# Oryza sativa OJ1457_D07.109-1 (Type 1 RNA helicase) [Q69VT5]

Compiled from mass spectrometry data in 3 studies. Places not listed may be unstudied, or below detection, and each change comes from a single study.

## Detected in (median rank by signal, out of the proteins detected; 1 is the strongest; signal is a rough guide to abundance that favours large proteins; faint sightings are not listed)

cultured cells; #420 of 1900 (1 study)
leaf; #2500 of 7700 (2 studies, 2100 to 2800)
seed; #2900 of 6000 (1 study)

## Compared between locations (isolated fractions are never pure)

Oryza sativa | seed vs leaf | 1.6-fold lower (n=3)